Title: Cat fecal metabolites six weeks after clindamycin with a placebo compared with baseline

Healthy research cats received oral clindamycin with a placebo capsule daily for 21 days and were then left untreated for six weeks. Feces pooled from three consecutive days at the end of this recovery period were compared with the same cats' baseline feces by GC-TOF mass spectrometry. The comparison asks which antibiotic-induced changes in gut metabolites persist after the drug is stopped.

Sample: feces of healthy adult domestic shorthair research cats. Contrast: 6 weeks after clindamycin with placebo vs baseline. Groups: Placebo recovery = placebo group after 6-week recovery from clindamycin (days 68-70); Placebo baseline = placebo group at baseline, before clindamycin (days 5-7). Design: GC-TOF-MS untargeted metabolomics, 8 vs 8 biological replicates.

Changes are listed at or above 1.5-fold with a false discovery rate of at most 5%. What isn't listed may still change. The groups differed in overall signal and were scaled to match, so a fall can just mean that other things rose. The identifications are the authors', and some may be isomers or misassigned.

Of 247 compounds tested, 2 were higher and 4 lower in “Placebo recovery” than in “Placebo baseline”.

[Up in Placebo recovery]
name	fold change	q
4-Hydroxyphenyllactic acid	4.8-fold	0.03
2-Pyrrolidinone	3.3-fold	0.006

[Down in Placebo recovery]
name	fold change	q
Citric acid	8.4-fold	0.04
Lactose	7.1-fold	0.03
Galacturonic acid	6.5-fold	0.03
4-Hydroxyhippuric acid	4.5-fold	0.03

Some metabolites still differ from baseline six weeks after treatment. 4-Hydroxyphenyllactic acid and 2-pyrrolidinone are higher, while citric acid, lactose, galacturonic acid and 4-hydroxyhippuric acid are lower.